## METTL3, N(6)-adenosine-methyltransferase catalytic subunit METTL3 in Homo sapiens (entries 1 to 298 of 596)

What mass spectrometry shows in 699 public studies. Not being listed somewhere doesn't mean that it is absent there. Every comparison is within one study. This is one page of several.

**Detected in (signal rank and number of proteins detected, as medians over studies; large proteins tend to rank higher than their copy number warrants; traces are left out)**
* iPSC-derived dopaminergic neurons | no. 170 of 8800 (1 study)
* DKFZ-BT66 cells | no. 500 of 5700 (1 study)
* Flp-In 293 cells | no. 590 of 7700 (1 study)
* DKFZ-BT40 cells | no. 620 of 5600 (1 study)
* 1321N1 cells | no. 1100 of 11000 (1 study)
* tumor pericytes | no. 830 of 5600 (1 study)
* RC-K8 cells | no. 1000 of 7800 (1 study)
* iPSC-derived neuronal cells | no. 1300 of 7600 (1 study)
* SK-BR-3 cells | no. 1100 of 5700 (2 studies, 570 to 1700)
* cultured breast cell line | no. 1300 of 6900 (1 study)
* imBMEP-A cells | no. 930 of 3500 (1 study)
* GSC456 glioblastoma stem cells | no. 1400 of 7000 (1 study)
* HFFF2 cells (Homo sapiens with Human betaherpesvirus 5) | no. 1400 of 6800 (1 study)
* TIG-3 cells | no. 1400 of 6700 (1 study)
* CD34+ hematopoietic stem/progenitor cells | no. 1400 of 7000 (1 study)
* mammary epithelial and breast cancer cell lines | no. 1100 of 4300 (1 study)
* mesangial cells | no. 1400 of 6800 (1 study)
* naive pluripotent stem cells | no. 1100 of 4300 (1 study)
* cancer cell lines | no. 1500 of 6900 (2 studies, 820 to 2200)
* SCaBER cells | no. 1400 of 5400 (1 study)
* LS180 cells | no. 2000 of 11000 (1 study)
* ARPE-19 cells | no. 1600 of 6600 (2 studies, 760 to 2400)
* SU.86.86 cells | no. 1700 of 7900 (1 study)
* TT cells | no. 1800 of 8100 (1 study)
* mobilized peripheral blood CD34+ cells | no. 1800 of 8300 (1 study)
* SU-DIPGXIII cells | no. 1000 of 2600 (1 study)
* T2 cells | no. 1400 of 4700 (1 study)
* LS1034 cells | no. 1800 of 7900 (1 study)
* AMO-1 cells | no. 1500 of 5300 (1 study)
* hematopoietic stem cells | no. 1200 of 3500 (1 study)
* KYSE-270 cells | no. 1900 of 8300 (1 study)
* SK-N-SH cells (Homo sapiens with Severe acute respiratory syndrome coronavirus 2) | no. 1400 of 4600 (1 study)
* NCI-H1568 cells | no. 1800 of 7200 (1 study)
* urothelial cells (Homo sapiens with BK polyomavirus) | no. 1800 of 7500 (1 study)
* NT2 cells | no. 1700 of 6100 (2 studies, 1300 to 2000)
* MDA-MB-231-LM2 cells | no. 1600 of 5600 (1 study)
* Flp-In T-REx 293 cells | no. 2000 of 8300 (1 study)
* urothelial cells | no. 1900 of 7500 (1 study)
* embryoid bodies | no. 1800 of 7200 (1 study)
* SCC13 cells | no. 1400 of 4400 (1 study)
* leukemic stem/progenitor cells | no. 1900 of 7800 (1 study)
* DAOY cells | no. 1800 of 7000 (1 study)
* NALM-6 cells | no. 2000 of 8100 (1 study)
* CD34+ bone marrow cells | no. 1400 of 4100 (1 study)
* HFFF2 cells | no. 1800 of 6700 (1 study)
* T-ALL cells | no. 1900 of 7500 (1 study)
* TEX cells | no. 1800 of 6800 (1 study)
* tonsil | no. 1600 of 5000 (1 study)
* A549 cells (Homo sapiens with Simian adenovirus Y25 with Severe acute respiratory syndrome coronavirus 2) | no. 1800 of 6400 (1 study)
* COR-L24 cells | no. 2100 of 8500 (1 study)
* A549-hACE2 cells (Homo sapiens with Severe acute respiratory syndrome coronavirus 2) | no. 1900 of 6700 (1 study)
* NB1 cells | no. 2100 of 8300 (2 studies, 1800 to 2400)
* 2-cell embryo | no. 1800 of 6100 (1 study)
* fibroblasts (Homo sapiens with Human betaherpesvirus 5) | no. 1900 of 6900 (1 study)
* medulloblastoma tumor | no. 2100 of 8300 (1 study)
* OVCAR-8 cells | no. 1900 of 6300 (2 studies, 660 to 3000)
* A549-hACE2 cells | no. 1900 of 6700 (1 study)
* small airway | no. 1200 of 2600 (1 study)
* HPAC cells | no. 1800 of 6100 (1 study)
* peripheral blood leukocytes | no. 1500 of 4100 (1 study)
* lymphoma cell lines | no. 2300 of 9100 (1 study)
* Huh7 cells (Homo sapiens with SARS coronavirus) | no. 1900 of 6500 (1 study)
* MD55A3 cells | no. 2100 of 7700 (1 study)
* placenta barrier model | no. 2000 of 7000 (1 study)
* renal proximal tubular epithelial cells | no. 2100 of 7500 (1 study)
* renal proximal tubular epithelial cells (Homo sapiens with BK polyomavirus) | no. 2100 of 7500 (1 study)
* iPSC-derived cardiomyocyte differentiation culture | no. 1600 of 4400 (1 study)
* MEL202 R625G-DEG cells | no. 2200 of 7900 (1 study)
* HL-60 cells | no. 1800 of 5500 (4 studies, 1700 to 2600)
* SH-SY5Y cells | no. 2100 of 7500 (13 studies, middle half 1900 to 2800)
* iPSC-derived retinal pigment epithelium | no. 2200 of 7600 (1 study)
* BT-20 cells | no. 2200 of 8100 (1 study)
* AC16 cells (Homo sapiens with Severe acute respiratory syndrome coronavirus 2) | no. 1600 of 4400 (1 study)
* pluripotent stem cell-derived neurons | no. 1600 of 4100 (1 study)
* MCF7 and T47D cells | no. 2200 of 7400 (1 study)
* HCT-15 cells | no. 1900 of 5900 (2 studies, 1900 to 2000)
* EBC-1 cells | no. 2100 of 7100 (1 study)
* AML cells | no. 1900 of 5800 (4 studies, 1600 to 3000)
* KBM-7 cells | no. 2200 of 7500 (1 study)
* SK-MEL-28 cells | no. 2700 of 11000 (1 study)
* LM2 cells | no. 2200 of 7400 (1 study)
* memory T cells | no. 1900 of 5500 (1 study)
* OCI-AML2 cells | no. 1900 of 5200 (2 studies, 1500 to 2200)
* D283 Med cells | no. 2500 of 9600 (1 study)
* HaCaT cells (Homo sapiens with Human alphaherpesvirus 1) | no. 2000 of 5800 (1 study)
* hCMEC/D3 cells | no. 2000 of 5500 (2 studies, 320 to 3600)
* stem cell-derived cerebral organoids | no. 2000 of 5600 (1 study)
* giant cell tumor of bone cells | no. 2200 of 7000 (1 study)
* glioma stem cells | no. 2500 of 8500 (2 studies, 1900 to 3000)
* NB4 cells | no. 2100 of 6000 (1 study)
* B cells | no. 1900 of 4900 (2 studies, 1800 to 1900)
* embryonic stem cells | no. 2300 of 7200 (5 studies, 1900 to 3700)
* medulloblastoma | no. 2400 of 7700 (2 studies, 2100 to 2700)
* chronic lymphocytic leukemia cells | no. 1700 of 3800 (3 studies, 1300 to 2100)
* SK-N-BE(2) cells | no. 2200 of 6600 (2 studies)
* MM.1S cells | no. 2300 of 6800 (5 studies, 2000 to 4000)
* telencephalic organoids | no. 2100 of 5900 (1 study)
* HCCLM3 cells | no. 2100 of 5800 (1 study)
* iPSC-derived neural cells | no. 2500 of 8300 (1 study)
* iPSC-derived myoblasts | no. 2100 of 5700 (1 study)
* BT-474 cells | no. 2100 of 5800 (4 studies, 1500 to 2400)
* OCI-AML5 cells | no. 2100 of 5900 (1 study)
* LS174T cells | no. 2200 of 6000 (1 study)
* Ishikawa cells | no. 2300 of 6800 (1 study)
* JeKo-1 cells | no. 2100 of 5500 (1 study)
* BT-549 cells | no. 2200 of 5900 (4 studies, 1400 to 3000)
* NBL-S cells | no. 1800 of 3900 (1 study)
* MDA-MB-468 cells | no. 2300 of 6700 (3 studies, 2100 to 3900)
* ML-2 cells | no. 2200 of 5800 (1 study)
* iPS cells | no. 1900 of 4300 (3 studies, 1700 to 2200)
* HaCaT cells | no. 2600 of 8400 (3 studies, 2000 to 3000)
* RKO cells | no. 2100 of 5600 (8 studies, middle half 1700 to 2600)
* osteosarcoma cells | no. 2400 of 7100 (1 study)
* peripheral blood leukemia cells | no. 2200 of 5700 (2 studies, 2100 to 2200)
* NLF cells | no. 1700 of 3600 (1 study)
* Expi293F cells | no. 1700 of 3400 (1 study)
* A375R cells | no. 2200 of 5600 (1 study)
* induced pluripotent stem cells | no. 2500 of 7500 (16 studies, middle half 2000 to 2900)
* RS4;11 cells | no. 2200 of 5800 (1 study)
* SUM159PT cells | no. 2200 of 6000 (4 studies, 1800 to 3200)
* CD4+CCR6+ T cells | no. 2000 of 5000 (1 study)
* SIG-M5 cells | no. 2200 of 5800 (1 study)
* lentoid bodies | no. 2700 of 8700 (1 study)
* HCT116 cells | no. 2300 of 6000 (24 studies, middle half 1900 to 2600)
* SNU-423 cells | no. 2400 of 6600 (1 study)
* neural progenitor cells | no. 2500 of 7300 (3 studies, 2200 to 3100)
* OCI-Ly1 cells | no. 2600 of 7900 (1 study)
* neural stem cells | no. 2700 of 8400 (2 studies, 2200 to 3200)
* K029A cells | no. 2400 of 6600 (1 study)
* LGG275 astrocytoma cells | no. 2200 of 5300 (1 study)
* MV4-11 cells | no. 2400 of 6700 (5 studies, 2000 to 4200)
* spleen | no. 1700 of 3200 (1 study)
* lung adenocarcinoma cells | no. 2500 of 7100 (2 studies, 1200 to 3800)
* Jurkat cells | no. 2400 of 6700 (12 studies, middle half 2000 to 2800)
* HAP1 cells | no. 2500 of 7100 (10 studies, middle half 1800 to 3200)
* AsPC-1 cells | no. 2200 of 5300 (2 studies, 1700 to 2700)
* Mono-Mac-6 cells | no. 2300 of 6000 (1 study)
* A673 cells | no. 2300 of 5900 (2 studies)
* SW1990 cells | no. 2500 of 7000 (1 study)
* PLB-985 cells | no. 2300 of 5900 (1 study)
* ME-1 cells | no. 2300 of 5800 (1 study)
* fibroblasts (Homo sapiens with Murine respirovirus) | no. 2600 of 7300 (1 study)
* KG-1a cells | no. 2400 of 6000 (1 study)
* differentiated neural progenitor cells | no. 2400 of 5900 (1 study)
* SW480 and SW620 cells | no. 1800 of 3700 (1 study)
* SK-N-BE(2) cells (Homo sapiens with Human alphaherpesvirus 3) | no. 2300 of 5600 (1 study)
* Huh7 cells | no. 2700 of 7500 (8 studies, middle half 2300 to 3200)
* SK-OV-3 cells | no. 1900 of 3900 (1 study)
* cervical squamous cell carcinoma cells | no. 2500 of 6300 (1 study)
* GAMG cells | no. 2600 of 7000 (2 studies, 2400 to 2800)
* lung | no. 2900 of 8800 (3 studies, 1900 to 2900)
* Hep3B2.1-7 cells | no. 2500 of 6600 (1 study)
* colon cancer cells | no. 2400 of 6100 (1 study)
* T47D cells | no. 2300 of 5600 (5 studies, 2000 to 4000)
* U2OS cells | no. 2500 of 6600 (13 studies, middle half 2100 to 3700)
* PL-21 cells | no. 2400 of 5700 (1 study)
* glioblastoma cells | no. 2600 of 7200 (3 studies, 2100 to 5600)
* MCF-7 cells | no. 2500 of 6500 (18 studies, middle half 2300 to 2800)
* 143B cells | no. 2100 of 4500 (1 study)
* thymus | no. 1700 of 3100 (1 study)
* THP-1 cells | no. 2400 of 5900 (12 studies, middle half 2200 to 2800)
* H9 embryonic stem cells | no. 2100 of 4600 (1 study)
* PSN1 cells | no. 3000 of 8900 (1 study)
* induced neurons | no. 2700 of 7600 (3 studies, 1600 to 3400)
* prostate cancer organoids | no. 2700 of 7100 (1 study)
* AML blasts | no. 2400 of 5800 (2 studies, 1500 to 3300)
* 1BR3-hTERT cells | no. 2700 of 7400 (1 study)
* naive T cells | no. 2300 of 5400 (1 study)
* skin | no. 2300 of 5200 (1 study)
* U-87 MG cells | no. 2800 of 7900 (2 studies, 2300 to 3300)
* Ramos cells | no. 2400 of 5500 (4 studies, 1700 to 2600)
* SK-MEL-147 cells | no. 2900 of 8000 (1 study)
* tumor | no. 2500 of 6200 (1 study)
* HEK293T cells | no. 2400 of 5600 (36 studies, middle half 2200 to 2900)
* C1R cells | no. 1500 of 2200 (1 study)
* NT2-D1 cells | no. 2200 of 4800 (1 study)
* HepG2 cells | no. 2700 of 7000 (16 studies, middle half 2300 to 2900)
* HFFF-TERT fibroblasts (Homo sapiens with Vaccinia virus) | no. 2700 of 6900 (2 studies, 2300 to 3000)
* fibroblasts | no. 2800 of 7300 (3 studies, 2600 to 4300)
* Panc 10.05 cells | no. 2400 of 5500 (1 study)
* MOLT-4 cells | no. 2400 of 5600 (2 studies, 2200 to 2600)
* Huh7 cells (Homo sapiens with MERS coronavirus) | no. 2700 of 6900 (1 study)
* retinal pigment epithelium | no. 2700 of 7100 (1 study)
* HFFF-TERT fibroblasts | no. 2700 of 6900 (2 studies, 2500 to 2900)
* LOUCY cells | no. 2000 of 3600 (1 study)
* ovarian clear cell carcinoma cells | no. 2500 of 6100 (1 study)
* breast tumor | no. 2200 of 4500 (2 studies, 1700 to 2600)
* HT-1080 cells | no. 2300 of 5000 (5 studies, 1800 to 3000)
* LP-1 cells | no. 2900 of 8100 (1 study)
* Huh1 cells | no. 2500 of 5900 (2 studies, 2400 to 2600)
* kidney organoids | no. 2000 of 3800 (2 studies, 1800 to 2300)
* HLE-B3 cells | no. 2200 of 4600 (1 study)
* T24 cells | no. 2500 of 5700 (3 studies, 1100 to 2900)
* LX-2 cells | no. 2800 of 7300 (2 studies, 2400 to 3300)
* MDA-MB-231 cells | no. 2500 of 5800 (20 studies, middle half 2000 to 2800)
* MM6 cells | no. 2600 of 5900 (1 study)
* Kasumi-1 cells | no. 2200 of 4500 (3 studies, 1800 to 2300)
* peripheral blood mononuclear cells | no. 2600 of 6100 (4 studies, 1900 to 3100)
* OCI-AML3 cells | no. 2100 of 4100 (3 studies, 850 to 2700)
* UM-UC-3 cells | no. 2400 of 5200 (1 study)
* luminal progenitor cells | no. 2600 of 5800 (1 study)
* K562 cells | no. 2600 of 6100 (21 studies, middle half 2300 to 3400)
* neurons | no. 2600 of 5800 (1 study)
* A549 cells | no. 2800 of 6700 (22 studies, middle half 2300 to 3100)
* bone marrow mesenchymal stem cells | no. 2800 of 7100 (1 study)
* double-positive cells | no. 2600 of 5800 (1 study)
* astrocytes (Homo sapiens with Human immunodeficiency virus 1 with Severe acute respiratory syndrome coronavirus 2) | no. 2500 of 5600 (1 study)
* SW480 cells | no. 2800 of 6700 (8 studies, middle half 2400 to 4100)
* DU145 cells | no. 2700 of 6200 (2 studies, 2600 to 2800)
* Capan-2 cells | no. 2400 of 4900 (1 study)
* H460 cells | no. 2400 of 4800 (2 studies, 1900 to 2800)
* HEK293 cells | no. 2900 of 7100 (29 studies, middle half 2300 to 3400)
* MIA PaCa-2 cells | no. 2700 of 6100 (8 studies, middle half 2000 to 3200)
* A375 cells | no. 2700 of 6000 (12 studies, middle half 2300 to 2900)
* SD-1 cells | no. 2600 of 5700 (1 study)
* SEM cells | no. 3100 of 8100 (1 study)
* astrocytes | no. 2600 of 5600 (1 study)
* KM12 cells | no. 2600 of 5500 (2 studies, 1700 to 3500)
* 22Rv1 cells | no. 2500 of 5200 (7 studies, 1700 to 3300)
* OV81.2 cells | no. 2900 of 7200 (1 study)
* SaOS-2 cells | no. 2500 of 5400 (2 studies, 2500 to 2600)
* WM239A cells | no. 2900 of 7200 (1 study)
* Huh7 cells (Homo sapiens with Severe acute respiratory syndrome coronavirus 2) | no. 2700 of 5900 (2 studies, 2200 to 3100)
* HK-2 cells (Homo sapiens with Severe acute respiratory syndrome coronavirus 2) | no. 2300 of 4300 (1 study)
* SNU-C5 cells (Homo sapiens with Escherichia coli) | no. 3300 of 9100 (1 study)
* OPM-2 cells | no. 3100 of 8100 (1 study)
* trophoblast stem cells | no. 2500 of 5200 (2 studies, 1500 to 3500)
* HFFF-TERT fibroblasts (Homo sapiens with human cytomegalovirus) | no. 2700 of 5800 (1 study)
* head and neck squamous cell carcinoma tumor | no. 3400 of 9200 (1 study)
* DLD-1 cells | no. 2900 of 6600 (5 studies, 1900 to 4600)
* EOL-1 cells | no. 2700 of 5900 (1 study)
* HMy2.C1R cells | no. 3100 of 7700 (1 study)
* LUHMES cells | no. 2400 of 4700 (2 studies, 1800 to 3000)
* astrocytes (Homo sapiens with Severe acute respiratory syndrome coronavirus 2) | no. 2600 of 5600 (1 study)
* ChiPS4 cells | no. 2200 of 3900 (1 study)
* melanoma | no. 3000 of 7300 (3 studies, 2000 to 3100)
* foreskin fibroblasts | no. 3000 of 7200 (1 study)
* trophectoderm-like cells | no. 3300 of 8600 (1 study)
* HT-29 cells | no. 3200 of 8300 (4 studies, 2700 to 5300)
* NCI-H660 cells | no. 3500 of 9500 (1 study)
* Merkel cell carcinoma xenograft tumor (Homo sapiens with Mus musculus) | no. 3700 of 11000 (1 study)
* 451Lu cells | no. 2200 of 4000 (1 study)
* BeWo b30 cells | no. 2300 of 4000 (1 study)
* cultured cancer cells | no. 3300 of 8300 (1 study)
* SKOV3-IP1 cells | no. 2900 of 6300 (1 study)
* HEK293A cells | no. 2400 of 4400 (1 study)
* EA.hy926 cells | no. 3200 of 7900 (2 studies)
* KG-1 cells | no. 2800 of 6000 (1 study)
* cholangiocytes | no. 3100 of 7500 (1 study)
* A549-ACE2 cells (Homo sapiens with Severe acute respiratory syndrome coronavirus 2) | no. 2700 of 5700 (3 studies, 2400 to 3500)
* SET-2 cells | no. 2800 of 5900 (1 study)
* keratinocytes | no. 2400 of 4200 (1 study)
* neuroblastoma cells | no. 2300 of 3800 (1 study)
* osteoblasts | no. 3100 of 7100 (1 study)
* T-REx-293 cells | no. 3100 of 7100 (2 studies, 2000 to 4200)
* cancer-associated fibroblasts | no. 3000 of 6700 (2 studies, 2600 to 3400)
* ovarian tumor | no. 3100 of 7300 (3 studies, 2700 to 3300)
* SNU-C5 cells | no. 3300 of 8000 (1 study)
* HepAD38 cells | no. 2400 of 4400 (1 study)
* VCaP cells | no. 2900 of 6300 (2 studies, 2400 to 3400)
* OVCAR-3 cells | no. 3400 of 8700 (2 studies, 2800 to 4100)
* HUVEC | no. 3000 of 6500 (5 studies, 2500 to 4800)
* A549 cells (Homo sapiens with Influenza A virus) | no. 3100 of 7100 (4 studies, 3100 to 3800)
* GP2d cells | no. 2900 of 6200 (1 study)
* colon organoids | no. 2700 of 5400 (2 studies, 2200 to 3200)
* Caco-2 cells | no. 3100 of 6800 (3 studies, 1400 to 3900)
* JJN-3 cells | no. 3400 of 8400 (1 study)
* 293T cells (Homo sapiens with Severe acute respiratory syndrome coronavirus 2) | no. 3200 of 7600 (1 study)
* prostate cancer cells | no. 3100 of 7100 (3 studies, 850 to 4400)
* A549-ACE2 cells | no. 2800 of 5700 (3 studies, 2400 to 3300)
* dermal microvascular endothelial cells | no. 3000 of 6700 (2 studies, 2400 to 3700)
* choroid plexus organoids | no. 3000 of 6300 (1 study)
* NCI-H929 cells | no. 3400 of 8500 (1 study)
* bone marrow plasma cells | no. 2900 of 5900 (1 study)
* 293T cells | no. 3300 of 7600 (1 study)
* VL-17A cells | no. 3000 of 6100 (1 study)
* acute myeloid leukemia cells | no. 2500 of 4300 (1 study)
* MCF10A cells | no. 3200 of 7200 (5 studies, 1900 to 4000)
* SK-MEL-2 cells | no. 3100 of 6600 (1 study)
* lung tumor | no. 3100 of 6800 (2 studies, 2400 to 3900)
* A2780 cells | no. 3300 of 7300 (3 studies, 2900 to 3400)
* Burkitt lymphoma tumor | no. 2700 of 4900 (1 study)
* regulatory T cells | no. 2100 of 3100 (1 study)
* cerebral organoids | no. 3100 of 6500 (6 studies, 1800 to 3700)
* BT40 cells | no. 2600 of 4600 (1 study)
* pleura | no. 2800 of 5500 (1 study)
* hTERT RPE-1 cells | no. 3400 of 7800 (2 studies, 2700 to 4000)
* HEK293 Flp-In cells | no. 3500 of 8400 (1 study)
* U937 cells | no. 2900 of 5800 (5 studies, 1200 to 3100)
* PC-3 cells | no. 3100 of 6400 (7 studies, 2500 to 3400)
* SW1463 cells | no. 3600 of 8600 (1 study)
* MOLM-13 cells | no. 3000 of 5800 (3 studies, 2000 to 3300)
* SKM-1 cells | no. 3000 of 6000 (1 study)
* A549 cells (Homo sapiens with Severe acute respiratory syndrome coronavirus 2) | no. 3000 of 6000 (2 studies, 2000 to 4000)
* iPSC-derived cardiac cells | no. 3200 of 6800 (1 study)
* MelJuSo cells | no. 3200 of 6700 (1 study)
* HD-MB03 cells | no. 2600 of 4300 (2 studies, 1600 to 3500)
* brain organoids (Homo sapiens with Oropouche virus) | no. 2800 of 5200 (1 study)